**Trypanosoma brucei Tb927.3.1680 – Eukaryotic translation initiation factor 3 subunit F [Tb927.3.1680:mRNA-p1]**

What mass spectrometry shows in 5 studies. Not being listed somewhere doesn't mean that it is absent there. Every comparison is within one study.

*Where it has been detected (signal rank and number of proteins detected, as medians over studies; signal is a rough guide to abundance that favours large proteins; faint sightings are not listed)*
* cultured cells	#560 of 3700 (4 studies, 280 to 690)
* bloodstream form	#690 of 3900 (1 study)

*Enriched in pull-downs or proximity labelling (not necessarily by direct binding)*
* CARP3-BirA* proximity labelling vs control [streptavidin pull-downs from Trypanosoma brucei bloodstream forms]: 3.8x (n=3)